## deoC Deoxyribose-phosphate aldolase in Clostridioides difficile

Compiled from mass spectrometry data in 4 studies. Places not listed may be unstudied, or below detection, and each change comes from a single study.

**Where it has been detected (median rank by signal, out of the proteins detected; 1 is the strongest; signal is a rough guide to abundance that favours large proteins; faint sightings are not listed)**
- cultured cells (Clostridioides difficile with Agathobacter rectalis) — #560 of 1700 (1 study)
- cultured cells — #720 of 1600 (3 studies, 480 to 1100)

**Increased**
- spores of Clostridioides difficile 630 vs vegetative cells of Clostridioides difficile 630 grown in culture; spores vs vegetative cells: 1.5x (n=3)